## Homo sapiens CSF1 (Macrophage colony-stimulating factor 1)

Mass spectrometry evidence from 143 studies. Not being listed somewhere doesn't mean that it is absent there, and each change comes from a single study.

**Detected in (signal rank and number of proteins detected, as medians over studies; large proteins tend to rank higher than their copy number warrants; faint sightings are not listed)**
* urine; rank 190 of 810 (14 studies, middle half 120 to 220)
* cerebrospinal fluid; rank 320 of 840 (22 studies, middle half 220 to 360)
* bronchoalveolar lavage fluid; rank 660 of 1900 (2 studies, 650 to 680)
* amniotic fluid; rank 680 of 1800 (1 study)
* aqueous humor; rank 520 of 780 (3 studies, 440 to 700)
* MDA-MB-231 cells; rank 2900 of 6200 (9 studies, middle half 2800 to 3500)
* microglia; rank 3200 of 7200 (1 study)
* monocyte-derived macrophages; rank 3100 of 5900 (3 studies, 820 to 3100)
* iPSC-derived macrophages; rank 3500 of 7200 (2 studies, 3100 to 3900)
* choroid plexus organoids; rank 3600 of 6300 (1 study)
* pericytes (Homo sapiens with Human immunodeficiency virus 1 with Severe acute respiratory syndrome coronavirus 2); rank 4000 of 6500 (1 study)
* pericytes (Homo sapiens with Severe acute respiratory syndrome coronavirus 2); rank 4000 of 6500 (1 study)
* dermal fibroblasts; rank 4200 of 7200 (2 studies, 3800 to 4700)
* cerebral organoids; rank 4000 of 6100 (1 study)
* pericytes; rank 4300 of 6500 (1 study)
* A549 cells; rank 5000 of 7900 (1 study)
* mesenchymal stem cells; rank 4700 of 6800 (1 study)
* PANC-1 cells; rank 4900 of 7600 (2 studies, 4000 to 5900)
* HT-1080 cells; rank 5800 of 8900 (1 study)

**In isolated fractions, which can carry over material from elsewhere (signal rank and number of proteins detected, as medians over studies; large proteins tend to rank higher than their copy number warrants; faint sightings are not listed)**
* MIA PaCa-2 cells, culture medium; rank 170 of 2500 (3 studies, 120 to 350)
* THP-1 macrophages, culture medium; rank 120 of 1200 (1 study)
* hBMSC-TERT cells, culture medium; rank 50 of 180 (1 study)
* cardiac progenitor cells, extracellular vesicles; rank 120 of 1100 (1 study)
* MHCC97L cells, culture medium; rank 130 of 1100 (1 study)
* MDA-MB-231 cells, culture medium; rank 240 of 2800 (2 studies, 83 to 400)
* adipose-derived mesenchymal stem cells, culture medium; rank 74 of 270 (1 study)
* adipose-derived stem cells, culture medium; rank 120 of 700 (1 study)
* bone marrow mesenchymal stromal cells, culture medium; rank 220 of 1900 (1 study)
* iPSC-derived astrocytes, culture medium; rank 280 of 3100 (1 study)
* SK-OV-3 cells, extracellular vesicles; rank 200 of 1200 (1 study)
* adipose-derived mesenchymal stromal cells, culture medium; rank 380 of 3700 (2 studies, 210 to 550)
* pancreatic stellate cells, culture medium; rank 210 of 1100 (1 study)
* A431 cells, culture medium; rank 220 of 1100 (1 study)
* MIA PaCa-2 cells, cell surface; rank 250 of 1300 (1 study)
* glioblastoma cells, culture medium; rank 340 of 2400 (1 study)
* PANC-1 cells, culture medium; rank 280 of 1600 (3 studies, 140 to 340)
* adipocytes, culture medium; rank 290 of 1600 (1 study)
* dental pulp stem cells, culture medium; rank 350 of 2300 (1 study)
* mesenchymal stromal cells, extracellular vesicles; rank 370 of 2200 (1 study)
* blood serum, depleted of abundant proteins; rank 280 of 1200 (1 study)
* RL95-2 cells, extracellular vesicles; rank 300 of 1400 (1 study)
* stem cells from human exfoliated deciduous teeth, culture medium; rank 380 of 2100 (1 study)
* cerebrospinal fluid, depleted of abundant proteins; rank 320 of 1500 (2 studies, 220 to 420)
* HFFF-TERT fibroblasts, cell surface; rank 380 of 1900 (2 studies, 250 to 500)
* HS-5 cells, culture medium; rank 400 of 1900 (1 study)
* WI-26 fibroblasts, culture medium; rank 410 of 2000 (1 study)
* fibroblasts, culture medium; rank 350 of 1300 (1 study)
* PANC-1 cells, extracellular vesicles; rank 590 of 2500 (1 study)
* cancer-associated fibroblasts, culture medium; rank 580 of 2300 (2 studies, 110 to 1100)
* ASC52telo cells, extracellular vesicles; rank 990 of 3700 (1 study)
* HNSCC cell lines, culture medium; rank 890 of 3000 (1 study)
* MDA-MB-231 cells, membranes; rank 1200 of 4300 (1 study)

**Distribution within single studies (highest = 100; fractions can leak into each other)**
* central nervous system cancer cell lines 100, biliary tract cancer cell lines 93, upper aerodigestive tract cancer cell lines 76, urinary tract cancer cells 57, down to haematopoietic and lymphoid cancer cell lines 18
* HCC1569 cells 100, HCC1187 cells 82, HCC1937 cells 70, BT-549 cells 61, down to LCC2 cells 16
* HCC1599 cells 100, HCC1937 cells 77, MDA-MB-231 cells 53, BT-549 cells 51, down to MDA-MB-453 cells 30
* NCI-H1975 cells culture medium 100, NCI-H1437 cells culture medium 54, NCI-H23 cells culture medium 16
* fractions of MDA-MB-231 cells: small extracellular vesicles 100, large extracellular vesicles 36, motile vesicles 25, blebbisomes 22

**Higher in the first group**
* 6 Gy irradiation (48 h) vs untreated, in PBRM1 knockout cells — human 1BR3-hTERT immortalized fibroblasts — 3.1-fold (n=2)
* wild-type IFN-beta 10x vs mock — human A549 lung epithelial cells carrying an ISG15-promoter Renilla reporter (AIR cells) — 1.5-fold (n=3)
* IFN-beta deltaS13 10x vs mock — human A549 lung epithelial cells carrying an ISG15-promoter Renilla reporter (AIR cells) — 2.6-fold (n=3)
* nsp15 H235A EndoU mutant vs wild-type SARS-CoV-2 (72 h) — human stem cell-derived lung alveolar type II epithelial cells — 2.9-fold (n=3)
* nsp15 K290A EndoU mutant vs wild-type SARS-CoV-2 (72 h) — human stem cell-derived lung alveolar type II epithelial cells — 3.7-fold (n=3)
* about 31-33 weeks vs about 20 weeks of gestation — albumin-depleted amniotic fluid from pregnant women — 1.4-fold (n=7)
* inflammatory cytokines (TNF-alpha, IL-6, sIL-6R) vs untreated — culture medium of human articular cartilage explants — 28-fold (n=3, technical repeats)
* interferon gamma vs untreated — human blood outgrowth endothelial cells grown in culture — 3.9-fold (n=3)
* IFN-gamma vs untreated — concentrated conditioned medium of human bone marrow-derived multipotent stromal cells cultured in serum-free medium — 3.9-fold (n=4)
* CHIR99021 plus IFN-gamma vs untreated — concentrated conditioned medium of human bone marrow-derived multipotent stromal cells cultured in serum-free medium — 1.8-fold (n=4)
* interferon gamma vs untreated — cultured human brain endothelial cells — 3.9-fold (n=3)
* ancestral SARS-CoV-2 (7 days) vs UV-inactivated ancestral virus — human Calu-3 lung adenocarcinoma cells — 1.7-fold (n=3)
* ancestral SARS-CoV-2 (7 days) vs not infected — human Calu-3 lung adenocarcinoma cells — 1.6-fold (n=3)
* alpha variant SARS-CoV-2 (7 days) vs not infected — human Calu-3 lung adenocarcinoma cells — 2.2-fold (n=3)
* STM METTL3 inhibitor vs DMSO — secreted proteins in conditioned medium of cultured human cells — 1.6-fold (n=4)
* Sendai virus infection vs uninfected — subcellular fractions of human fibroblast cells — 2-fold (n=3)
* Sendai virus (6 h) vs uninfected — human fibroblast cells — 1.8-fold (n=2)
* Sendai virus (8 h) vs uninfected — human fibroblast cells — 2.3-fold (n=2)
* differentiated glioma cells vs glioma stem-like cells — conditioned medium of patient-derived human glioblastoma cell lines MGG4, MGG6 and MGG8 — 6.7-fold (n=3)
* 10 mM FAC with copper vs untreated — human Huh7 hepatoma cells — 1.8-fold (n=4)
* replicative senescent vs proliferative — total lysate of human IMR90 lung fibroblasts — quantified only in Senescent (n=4)
* day 11 of differentiation vs day 0 iPSCs — human Ff-I01 iPSCs differentiated into hepatocyte-like cells in 2D culture — 2.4-fold (n=3)
* day 13 of differentiation vs day 0 iPSCs — human Ff-I01 iPSCs differentiated into hepatocyte-like cells in 2D culture — 3.5-fold (n=3)
* day 17 of differentiation vs day 0 iPSCs — human Ff-I01 iPSCs differentiated into hepatocyte-like cells in 2D culture — 7.5-fold (n=2)
* day 21 of differentiation vs day 0 iPSCs — human Ff-I01 iPSCs differentiated into hepatocyte-like cells in 2D culture — 5.2-fold (n=3)
* interferon gamma vs untreated — cultured human liver endothelial cells — 4-fold (n=3)
* palbociclib (7 days) vs DMSO, in serum-containing medium — human MDA-MB-231 breast cancer cells — 3.4-fold (n=2)
* palbociclib (7 days) vs DMSO, serum-free medium for the last 24 h — human MDA-MB-231 breast cancer cells — 2-fold (n=3)
* palbociclib (7 days) vs DMSO — serum-free culture medium of human MDA-MB-231 breast cancer cells — 1.5-fold (n=3)
* LPS (4 h) vs untreated — human monocyte-derived dendritic cells differentiated in culture from blood monocytes — 2.9-fold (n=5)
* IFN-γ (24 h) vs no IFN-γ, both with negative control siRNA — human NCI-H1944 lung adenocarcinoma cells — 1.9-fold (n=3)
* IFN-γ (48 h) vs no IFN-γ, both with negative control siRNA — human NCI-H1944 lung adenocarcinoma cells — 1.6-fold (n=3)
* IFN-γ (24 h) vs no IFN-γ, both with PTP4A1 siRNA — human NCI-H1944 lung adenocarcinoma cells — 1.8-fold (n=3)
* IFN-γ (48 h) vs no IFN-γ, both with PTP4A1 siRNA — human NCI-H1944 lung adenocarcinoma cells — 1.8-fold (n=3)
* PRLX-93936 (500 nM, 10 h) vs DMSO — human PANC-1 pancreatic cancer cells — 1.7-fold (n=3)
* IL-1β priming vs unprimed — conditioned medium of placenta-derived mesenchymal stromal cells from human donors — 2.6-fold (n=3)
* differentiation for 10 days vs undifferentiated, wild type — human SH-SY5Y neuroblastoma cells — quantified only in WT differentiated 10 (n=3)

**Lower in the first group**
* CHIR99021 plus IFN-gamma vs IFN-gamma alone — concentrated conditioned medium of human bone marrow-derived multipotent stromal cells cultured in serum-free medium — 2.1-fold (n=4)
* triple-negative breast tumor vs matched adjacent non-tumor tissue — surgically resected breast tissue from patients with triple-negative breast cancer — 5.1-fold (n=9)
* 0.1% blood spike-in vs no blood — cerebrospinal fluid from human donors — 1.6-fold (n=4)
* 1% blood spike-in vs no blood — cerebrospinal fluid from human donors — 3.6-fold (n=4)
* wild-type anastellin (30 µM, 24 h) vs untreated — conditioned basal media from primary human coronary artery smooth muscle cells — 3.3-fold (n=3)
* L37AY40A mutant anastellin (30 µM, 24 h) vs untreated — conditioned basal media from primary human coronary artery smooth muscle cells — 2.1-fold (n=3)
* SBDS siRNA vs AllStars control siRNA, 4 days — human foreskin fibroblast line hFF — 1.6-fold (n=3)
* TGFB1 (10 ng/mL, 48 h) vs untreated — human HCCLM3 hepatocellular carcinoma cells — 2.9-fold (n=3)
* TSPAN3 overexpression vs CD63 overexpression — extracellular vesicles from human HEK-293T cells — 1.9-fold (n=3)
* 10 µM tebufenpyrad vs DMSO solvent control, 24 h — culture medium of differentiated human HepaRG cells — 3.5-fold (n=3)
* vaccinia virus infection (18 h) vs mock — human HFFF-TERT fibroblasts, cell-surface glycoprotein enrichment — 2.8-fold (n=2)
* NCGC-6782 (1 µM, 24 h) vs DMSO — human HT-1080 cells — 4.1-fold (n=4)
* 5 uM alpha-amanitin (24 h) vs DMSO control — secretome (conditioned medium) of human Huh-7 cells — 2.5-fold (n=2)
* Inflachromene (5 days) vs untreated — proliferative early-passage human IMR90 lung fibroblasts — 2.6-fold (n=3)
* iPSC 201B7 vs parental dermal fibroblasts — human induced pluripotent stem cells 201B7 vs human dermal fibroblasts HDF1388 in culture — quantified only in Fibroblasts (n=3)
* erdafitinib-resistant vs parental — human JMSU1 bladder cancer cells — quantified only in parental (n=3)
* large cell neuroendocrine carcinoma vs adenocarcinoma — early-stage non-small cell lung cancer tumours — 1.4-fold (n=10)
* TGF-β1 vs untreated — human LX-2 hepatic stellate cell line lysates — 1.7-fold (n=6)
* TGF-β1 vs untreated — conditioned medium of human LX-2 hepatic stellate cell line — 1.6-fold (n=4)
* FBL siRNA vs control siRNA (72 h) — human MDA-MB-231 breast cancer cells — 1.6-fold (n=5)
* WEHI-092 (10 µM, 24 h) vs DMSO — human MDA-MB-231 breast cancer cells — 2-fold (n=5)
* WEHI-092 (10 µM, 24 h) vs DMSO — human MDA-MB-231 breast cancer cells — 2.2-fold (n=4)
* WEHI-092 (24 h) vs DMSO — human MDA-MB-231 breast cancer cells — 2-fold (n=5)
* vvDD-IL15 vaccinia virus infection vs mock — human PANC-1 pancreatic carcinoma cells — 1.6-fold (n=4)
* vvDD-IL2 vaccinia virus infection vs mock — human PANC-1 pancreatic carcinoma cells — 1.6-fold (n=4)
* crenolanib vs PDGFB — conditioned medium of human pancreatic stellate cells — 1.6-fold (n=3)
* 12 h after enzymatic dissociation vs undissociated monolayer — human induced pluripotent stem cell-derived retinal pigment epithelium monolayers — 1.4-fold (n=3)
* 48 h after enzymatic dissociation vs undissociated monolayer — human induced pluripotent stem cell-derived retinal pigment epithelium monolayers — 2.2-fold (n=3)
* OPE mixture 1:20,000 vs vehicle — human THP-1 macrophages — 1.6-fold (n=3)
* recipients 4 weeks after transplantation vs donors before transplantation — urine of people in living kidney transplantation — 4.6-fold (n=23)

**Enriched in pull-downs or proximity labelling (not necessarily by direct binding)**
* anti-PD-L1 proximity biotinylation pull-down vs IgG1 isotype control — streptavidin pull-downs of surface proximity-biotinylated proteins from human BLM melanoma cells — 3.2-fold (n=3)

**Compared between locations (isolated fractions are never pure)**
* amniotic mesenchymal stem cell medium vs amniotic epithelial cell medium — Homo sapiens culture medium — quantified only in hAMSC medium (n=3)
* CAF secretome vs colorectal cancer cell secretome — Homo sapiens culture medium — 1.6-fold higher (n=9)
* P1 subpopulation vs unfractionated bulk sEVs — Homo sapiens cardiac progenitor cells extracellular vesicles — 81-fold lower (n=4)
* P3 subpopulation vs unfractionated bulk sEVs — Homo sapiens cardiac progenitor cells extracellular vesicles — 15-fold higher (n=4)
* P1 vs P2 subpopulation — small extracellular vesicles from human cardiac progenitor cell cultures, SEC-separated — 150-fold lower (n=4)
* P3 vs P2 subpopulation — small extracellular vesicles from human cardiac progenitor cell cultures, SEC-separated — 7.8-fold higher (n=4)
* extracellular vesicles vs input CSF — Homo sapiens cerebrospinal fluid — 4.2-fold lower (n=2, technical repeats)
* MoVes vs small EVs — extracellular vesicles from human MDA-MB-231 breast cancer cells — 3.5-fold lower (n=3)
* extracellular vesicle fraction vs soluble factor fraction — serum-free conditioned medium of human MRC5 lung fibroblasts — 4.6-fold lower (n=5)
* RS4;11 B-ALL cells vs EBV B lymphoblastoid cells — Homo sapiens cell surface — quantified only in EBV B cells (n=3)

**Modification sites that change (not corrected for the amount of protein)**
* S533 phosphorylation (P09603): 10% serum (10 min) vs untreated — human cardiac myocytes (HCM) in culture — 1.8-fold lower (n=4)
* S533 phosphorylation (P09603): 10% serum (10 min) vs untreated — human ML-1 cells — 1.6-fold lower (n=4)
* S533 phosphorylation (P09603): DYRK1A(WT)-SFB overexpression vs parental — human RPE-1 retinal pigment epithelial cells — 1.8-fold higher (n=4)
* S533 phosphorylation (P09603): kinase-dead DYRK1A(K188R)-SFB vs wild-type DYRK1A-SFB overexpression — human RPE-1 retinal pigment epithelial cells — 1.8-fold lower (n=4)
* S533 phosphorylation (P09603): 10 µM ALGERNON (72 h) vs untreated — human U251 glioblastoma cells — 2.7-fold lower (n=4)